**dnaE DNA polymerase III subunit alpha in Staphylococcus aureus**

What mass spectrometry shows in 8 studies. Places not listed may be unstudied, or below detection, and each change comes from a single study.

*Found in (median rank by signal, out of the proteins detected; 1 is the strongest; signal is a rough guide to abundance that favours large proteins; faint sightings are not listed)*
  cultured cells — rank 700 of 1600 (6 studies, 360 to 1200)

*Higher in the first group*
  16 h vs 3 h of growth, in cells of Staphylococcus aureus USA300 LAC grown in TSB: 1.6-fold (n=4)
  growth on bovine serum vs growth on BHI, in Staphylococcus aureus JE2 (MRSA) cultures grown on agar: 3.9-fold (n=5)
  growth in milk vs growth on BHI, in Staphylococcus aureus JE2 (MRSA) cultures grown on agar: 7.6-fold (n=5)
  growth in milk vs growth on bovine serum, in Staphylococcus aureus JE2 (MRSA) cultures grown on agar: 2.1-fold (n=5)